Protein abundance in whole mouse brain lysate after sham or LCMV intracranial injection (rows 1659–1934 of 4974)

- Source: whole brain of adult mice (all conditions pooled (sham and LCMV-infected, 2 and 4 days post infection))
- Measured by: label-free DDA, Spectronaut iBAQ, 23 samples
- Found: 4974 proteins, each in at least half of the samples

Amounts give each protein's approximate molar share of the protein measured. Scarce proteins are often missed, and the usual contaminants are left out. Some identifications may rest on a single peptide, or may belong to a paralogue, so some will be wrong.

Rank	Gene	Protein	Abundance (ppm)
1659	L2hgdh	L-2-hydroxyglutarate dehydrogenase, mitochondrial	42
1660	Sarnp	SAP domain-containing ribonucleoprotein	42
1661	Lamtor1	Ragulator complex protein LAMTOR1	42
1662	S100a1	Protein S100	42
1663	Asl	Argininosuccinate lyase	42
1664	Mesd	LRP chaperone MESD	42
1665	Agpat4	1-acyl-sn-glycerol-3-phosphate acyltransferase delta	42
1666	Eprs1	Bifunctional glutamate/proline--tRNA ligase	42
1667	Bag6	BCL2-associated athanogene 6	42
1668	Frrs1l	DOMON domain-containing protein FRRS1L	42
1669	Kcnd2	A-type voltage-gated potassium channel KCND2	42
1670	Cda	Cytidine deaminase	42
1671	Fdps	Farnesyl pyrophosphate synthase	42
1672	Cryl1	Lambda-crystallin homolog	42
1673	Ak5	Adenylate kinase isoenzyme 5	42
1674	Cpm	Carboxypeptidase M	41
1675	Sepsecs	O-phosphoseryl-tRNA(Sec) selenium transferase	41
1676	Prex1	Phosphatidylinositol 3,4,5-trisphosphate-dependent Rac exchanger 1 protein	41
1677	Strn	Striatin	41
1678	Tubb1	Tubulin beta-1 chain	41
1679	Wdr47	WD repeat-containing protein 47	41
1680	C1qb	Complement C1q subcomponent subunit B	41
1681	Ntrk2	BDNF/NT-3 growth factors receptor	41
1682	Cul2	Cullin-2	41
1683	Dcaf7	DDB1- and CUL4-associated factor 7	41
1684	Abhd10	Palmitoyl-protein thioesterase ABHD10, mitochondrial	41
1685	Vcan	Versican core protein	41
1686	Rasal1	RasGAP-activating-like protein 1	41
1687	Gabrb2	Gamma-aminobutyric acid receptor subunit beta-2	40
1688	C1qc	Complement C1q subcomponent subunit C	40
1689	Vps4a	Vacuolar protein sorting-associated protein 4A	40
1690	Wdr77	Methylosome protein WDR77	40
1691	Mocs3	Adenylyltransferase and sulfurtransferase MOCS3	40
1692	Rabif	Guanine nucleotide exchange factor MSS4	40
1693	Rab23	Ras-related protein Rab-23	40
1694	Fahd1	Oxaloacetate tautomerase FAHD1, mitochondrial	40
1695	Grm1	Metabotropic glutamate receptor 1	40
1696	Apool	MICOS complex subunit Mic27	40
1697	Pgm3	Phosphoacetylglucosamine mutase	40
1698	Rmdn3	Regulator of microtubule dynamics protein 3	40
1699	Arl2	ADP-ribosylation factor-like protein 2	40
1700	Upf1	Regulator of nonsense transcripts 1	40
1701	Copa	Coatomer subunit alpha	40
1702	Anxa3	Annexin A3	40
1703	Gpt	Alanine aminotransferase 1	40
1704	Ndufaf3	NADH dehydrogenase [ubiquinone] 1 alpha subcomplex assembly factor 3	40
1705	Emd	Emerin	40
1706	Htra2	Serine protease HTRA2, mitochondrial	40
1707	Numbl	Numb-like protein	40
1708	Snap29	Synaptosomal-associated protein 29	39
1709	Dpp3	Dipeptidyl peptidase 3	39
1710	Kcnab1	Voltage-gated potassium channel subunit beta-1	39
1711	Tsnax	Translin-associated protein X	39
1712	Slc25a46	Mitochondrial outer membrane protein SLC25A46	39
1713	Ubfd1	Ubiquitin domain-containing protein UBFD1	39
1714	Cbln1	Cerebellin-1	39
1715	Mars1	Methionine--tRNA ligase, cytoplasmic	39
1716	S1pr1	Sphingosine 1-phosphate receptor 1	39
1717	Nrxn3	Neurexin-3	39
1718	Rab27b	Ras-related protein Rab-27B	39
1719	Atl2	Atlastin-2	39
1720	Comtd1	Catechol O-methyltransferase domain-containing protein 1	39
1721	Grm2	Metabotropic glutamate receptor 2	39
1722	Sec31a	Protein transport protein Sec31A	39
1723	Lman2	Vesicular integral-membrane protein VIP36	39
1724	Plcb4	1-phosphatidylinositol 4,5-bisphosphate phosphodiesterase	39
1725	Slc30a9	Proton-coupled zinc antiporter SLC30A9, mitochondrial	39
1726	Tcea1	Transcription elongation factor A protein 1	39
1727	Armh3	Armadillo-like helical domain-containing protein 3	38
1728	Csl	Citrate synthase	38
1729	Ap1s1	AP-1 complex subunit sigma-1A	38
1730	Elavl3	ELAV-like protein 3	38
1731	Chl1	Neural cell adhesion molecule L1-like protein	38
1732	Wdr54	WD repeat-containing protein 54	38
1733	Dcun1d1	DCN1-like protein 1	38
1734	Gde1	Glycerophosphodiester phosphodiesterase 1	38
1735	Fkbp5	Peptidyl-prolyl cis-trans isomerase FKBP5	38
1736	Sbf1	Myotubularin-related protein 5	38
1737	Pcyox1l	Prenylcysteine oxidase 1-like	38
1738	Lsm12	Protein LSM12	38
1739	Clip2	CAP-Gly domain-containing linker protein 2	38
1740	Wdr13	WD repeat-containing protein 13	38
1741	Stard10	START domain-containing protein 10	38
1742	Etf1	Eukaryotic peptide chain release factor subunit 1	38
1743	Dclk2	Serine/threonine-protein kinase DCLK2	38
1744	Hccs	Holocytochrome c-type synthase	38
1745	Paip1	Polyadenylate-binding protein-interacting protein 1	38
1746	Idi1	Isopentenyl-diphosphate Delta-isomerase 1	38
1747	Erc1	ELKS/Rab6-interacting/CAST family member 1	38
1748	Zc2hc1a	Zinc finger C2HC domain-containing protein 1A	38
1749	Eif3g	Eukaryotic translation initiation factor 3 subunit G	38
1750	Pclo	Protein piccolo	38
1751	Anxa11	Annexin A11	38
1752	Chn2	Chimaerin	38
1753	Eri3	ERI1 exoribonuclease 3	37
1754	Uchl5	Ubiquitin carboxyl-terminal hydrolase isozyme L5	37
1755	Dcakd	Dephospho-CoA kinase domain-containing protein	37
1756	Gcsh	Glycine cleavage system H protein, mitochondrial	37
1757	Fermt2	Fermitin family homolog 2	37
1758	Slc25a23	Mitochondrial adenyl nucleotide antiporter SLC25A23	37
1759	Actn2	Alpha-actinin-2	37
1760	Copb2	Coatomer subunit beta'	37
1761	Ptpmt1	Phosphatidylglycerophosphatase and protein-tyrosine phosphatase 1	37
1762	Ddx39a	ATP-dependent RNA helicase DDX39A	37
1763	Abcb9	ABC-type oligopeptide transporter ABCB9	37
1764	Ap1s2	AP-1 complex subunit sigma-2	37
1765	Ctnnd1	Catenin delta-1	37
1766	Hmgb3	High mobility group protein B3	37
1767	Czib	CXXC motif containing zinc binding protein	37
1768	Rab9b	Ras-related protein Rab-9B	37
1769	Wasf3	Actin-binding protein WASF3	37
1770	Abcb6	ATP-binding cassette sub-family B member 6	37
1771	Vkorc1l1	Vitamin K epoxide reductase complex subunit 1-like protein 1	36
1772	Agpat1	1-acyl-sn-glycerol-3-phosphate acyltransferase	36
1773	Gjc3	Gap junction gamma-3 protein	36
1774	Pdk1	[Pyruvate dehydrogenase (acetyl-transferring)] kinase isozyme 1, mitochondrial	36
1775	Pkp4	Plakophilin-4	36
1776	Oxsr1	Serine/threonine-protein kinase OSR1	36
1777	Rgs10	Regulator of G-protein signaling 10	36
1778	Abce1	ATP-binding cassette sub-family E member 1	36
1779	Dad1	Dolichyl-diphosphooligosaccharide--protein glycosyltransferase subunit DAD1	36
1780	Ube2z	Ubiquitin-conjugating enzyme E2 Z	36
1781	Tmem126a	Transmembrane protein 126A	36
1782	Acads	Short-chain specific acyl-CoA dehydrogenase, mitochondrial	36
1783	Iars1	Isoleucine--tRNA ligase, cytoplasmic	36
1784	Rnps1	RNA-binding protein with serine-rich domain 1	36
1785	Brsk2	Serine/threonine-protein kinase BRSK2	36
1786	Emc7	Endoplasmic reticulum membrane protein complex subunit 7	36
1787	Ccdc6	Coiled-coil domain-containing protein 6	36
1788	Hp	Haptoglobin	36
1789	Grin1	Glutamate receptor	36
1790	Gmpr2	GMP reductase 2	36
1791	Eml1	Echinoderm microtubule-associated protein-like 1	36
1792	Sik3	Serine/threonine-protein kinase SIK3	36
1793	Ndufv3	Complex I-9kD	35
1794	Map7d2	MAP7 domain-containing protein 2	35
1795	Bcl2l13	Bcl-2-like protein 13	35
1796	Slc25a10	Mitochondrial dicarboxylate carrier	35
1797	Aldh3b1	Aldehyde dehydrogenase family 3 member B1	35
1798	Erg28	Ergosterol biosynthetic protein 28 homolog	35
1799	Ptprd	Receptor-type tyrosine-protein phosphatase delta	35
1800	Coasy	Bifunctional coenzyme A synthase	35
1801	Tigar	Fructose-2,6-bisphosphatase TIGAR	35
1802	Prrt1	Proline-rich transmembrane protein 1	35
1803	Rab3gap1	Rab3 GTPase-activating protein catalytic subunit	35
1804	Kyat3	Kynurenine--oxoglutarate transaminase 3	35
1805	Ccny	Cyclin-Y	35
1806	Mydgf	Myeloid-derived growth factor	35
1807	Fam131b	Protein FAM131B	35
1808	Prepl	Prolyl endopeptidase-like	35
1809	Gprc5b	G-protein coupled receptor family C group 5 member B	35
1810	Pde4b	Phosphodiesterase	35
1811	Brsk1	Serine/threonine-protein kinase BRSK1	35
1812	Plaa	Phospholipase A-2-activating protein	34
1813	Dnajb2	DnaJ homolog subfamily B member 2	34
1814	Gng4	Guanine nucleotide-binding protein G(I)/G(S)/G(O) subunit gamma-4	34
1815	Pcdh1	Protocadherin 1	34
1816	Nudcd3	NudC domain-containing protein 3	34
1817	Cirbp	Cold-inducible RNA-binding protein	34
1818	Copg2	Coatomer subunit gamma-2	34
1819	Arhgap44	Rho GTPase-activating protein 44	34
1820	Nipsnap3b	Protein NipSnap homolog 3B	34
1821	Aprt	Adenine phosphoribosyltransferase	34
1822	Gipc1	PDZ domain-containing protein GIPC1	34
1823	Ciapin1	Anamorsin	34
1824	Sec24c	Sec24-related gene family, member C (S. cerevisiae)	34
1825	Slc7a5	Large neutral amino acids transporter small subunit 1	34
1826	Pfas	Phosphoribosylformylglycinamidine synthase	34
1827	Slc9a1	Sodium/hydrogen exchanger 1	34
1828	Farp1	FERM, ARHGEF and pleckstrin domain-containing protein 1	34
1829	Rps6ka2	Ribosomal protein S6 kinase alpha-2	34
1830	RtcA	RNA 3'-terminal phosphate cyclase	34
1831	Shank1	SH3 and multiple ankyrin repeat domains protein 1	34
1832	Myh14	Myosin-14	34
1833	Tbc1d10b	TBC1 domain family member 10B	34
1834	Gpsm1	G-protein-signaling modulator 1	34
1835	Ptrh2	Peptidyl-tRNA hydrolase 2, mitochondrial	34
1836	Hspa1l	Heat shock 70 kDa protein 1-like	34
1837	Tpm4	Tropomyosin alpha-4 chain	34
1838	Clic1	Chloride intracellular channel protein 1	34
1839	Efnb3	Ephrin-B3	34
1840	Hmgb2	High mobility group protein B2	33
1841	Cd59a	CD59A glycoprotein	33
1842	Marcksl1	MARCKS-related protein	33
1843	Timm10	Mitochondrial import inner membrane translocase subunit Tim10	33
1844	Aarsd1	Alanyl-tRNA editing protein Aarsd1	33
1845	Gart	Trifunctional purine biosynthetic protein adenosine-3	33
1846	Mrps34	Small ribosomal subunit protein mS34	33
1847	Vamp3	Vesicle-associated membrane protein 3	33
1848	Pip4k2c	Phosphatidylinositol 5-phosphate 4-kinase type-2 gamma	33
1849	Ccdc177	Coiled-coil domain-containing protein 177	33
1850	Vps28	Vacuolar protein sorting-associated protein 28 homolog	33
1851	Coro2a	Coronin-2A	33
1852	Gmpr	GMP reductase 1	33
1853	Tmx1	Thioredoxin-related transmembrane protein 1	33
1854	Stxbp5l	Syntaxin-binding protein 5-like	33
1855	Phf5a	PHD finger-like domain-containing protein 5A	33
1856	Slc6a7	Sodium-dependent proline transporter	33
1857	C1qa	Complement C1q subcomponent subunit A	33
1858	Ckap4	Cytoskeleton-associated protein 4	33
1859	Vwa5a	von Willebrand factor A domain-containing protein 5A	33
1860	Rab9a	Ras-related protein Rab-9A	33
1861	Hip1r	Huntingtin-interacting protein 1-related protein	33
1862	Gabbr2	Gamma-aminobutyric acid type B receptor subunit 2	33
1863	Clec2l	C-type lectin domain family 2 member L	33
1864	Vps51	Vacuolar protein sorting-associated protein 51 homolog	33
1865	Eif3k	Eukaryotic translation initiation factor 3 subunit K	33
1866	Endog	Endonuclease G, mitochondrial	33
1867	Clvs2	Clavesin-2	33
1868	Mtmr2	Phosphatidylinositol-3,5-bisphosphate 3-phosphatase MTMR2	33
1869	Fundc2	FUN14 domain-containing protein 2	32
1870	Lsm8	U6 snRNA-associated Sm-like protein LSm8	32
1871	Tmsb10	Thymosin beta-10	32
1872	Eif4g2	Eukaryotic translation initiation factor 4 gamma 2	32
1873	Pzp	Pregnancy zone protein	32
1874	Cryzl2	Quinone oxidoreductase-like protein 2	32
1875	Asph	Aspartyl/asparaginyl beta-hydroxylase	32
1876	Cpsf7	Cleavage and polyadenylation specificity factor subunit 7	32
1877	Wdr48	WD repeat-containing protein 48	32
1878	Dgke	Diacylglycerol kinase epsilon	32
1879	Emc8	ER membrane protein complex subunit 8	32
1880	Mien1	Migration and invasion enhancer 1	32
1881	Tomm40l	Mitochondrial import receptor subunit TOM40B	32
1882	Nlgn2	Neuroligin-2	32
1883	Uba2	SUMO-activating enzyme subunit 2	32
1884	Gripap1	GRIP1-associated protein 1	32
1885	Ephx2	Bifunctional epoxide hydrolase 2	32
1886	Rabl6	Rab-like protein 6	32
1887	Cdh13	Cadherin-13	32
1888	Itgb1	Integrin beta-1	32
1889	Stxbp3	Syntaxin-binding protein 3	32
1890	Uap1l1	UDP-N-acetylhexosamine pyrophosphorylase-like protein 1	32
1891	Tecpr1	Tectonin beta-propeller repeat-containing protein 1	32
1892	Dnajb4	DnaJ homolog subfamily B member 4	31
1893	Mrps23	Small ribosomal subunit protein mS23	31
1894	Lars1	Leucine--tRNA ligase, cytoplasmic	31
1895	Sf3b3	Splicing factor 3B subunit 3	31
1896	Pgam5	Serine/threonine-protein phosphatase PGAM5, mitochondrial	31
1897	Trnt1	CCA tRNA nucleotidyltransferase 1, mitochondrial	31
1898	Rnf214	RING finger protein 214	31
1899	Urod	Uroporphyrinogen decarboxylase	31
1900	Timm9	Mitochondrial import inner membrane translocase subunit Tim9	31
1901	Agap2	Arf-GAP with GTPase, ANK repeat and PH domain-containing protein 2	31
1902	Msi2	RNA-binding protein Musashi homolog 2	31
1903	Ap3s2	AP-3 complex subunit sigma-2	31
1904	Elmo2	Engulfment and cell motility protein 2	31
1905	Wasl	Actin nucleation-promoting factor WASL	31
1906	Vti1b	Vesicle transport through interaction with t-SNAREs 1B homolog	31
1907	Rbbp4	Histone-binding protein RBBP4	31
1908	Sorbs1	Sorbin and SH3 domain-containing protein 1	31
1909	Macrod1	ADP-ribose glycohydrolase MACROD1	31
1910	Ufd1	Ubiquitin recognition factor in ER-associated degradation protein 1	31
1911	Reep2	Receptor expression-enhancing protein 2	31
1912	Mtdh	Protein LYRIC	31
1913	Eif3h	Eukaryotic translation initiation factor 3 subunit H	31
1914	Timm22	Mitochondrial import inner membrane translocase subunit Tim22	31
1915	Ttc9	Tetratricopeptide repeat protein 9A	31
1916	Tln1	Talin-1	31
1917	Vps52	Vacuolar protein sorting-associated protein 52 homolog	31
1918	Shank3	SH3 and multiple ankyrin repeat domains protein 3	31
1919	Srp14	Signal recognition particle 14 kDa protein	31
1920	Fam136a	Protein FAM136A	30
1921	Pcnp	PEST proteolytic signal-containing nuclear protein	30
1922	Banf1	Barrier-to-autointegration factor	30
1923	Kpna1	Importin subunit alpha-5	30
1924	Ube2e2	Ubiquitin-conjugating enzyme E2 E2	30
1925	Tma7	Translation machinery-associated protein 7	30
1926	Selenom	Selenoprotein M	30
1927	Isg15	Ubiquitin-like protein ISG15	30
1928	Arhgef7	Rho guanine nucleotide exchange factor 7	30
1929	Pgs1	CDP-diacylglycerol--glycerol-3-phosphate 3-phosphatidyltransferase, mitochondrial	30
1930	Cope	Coatomer subunit epsilon	30
1931	Copz1	Coatomer subunit zeta-1	30
1932	Snph	Syntaphilin	30
1933	Rnf14	E3 ubiquitin-protein ligase RNF14	30
1934	Map2k6	Dual specificity mitogen-activated protein kinase kinase 6	30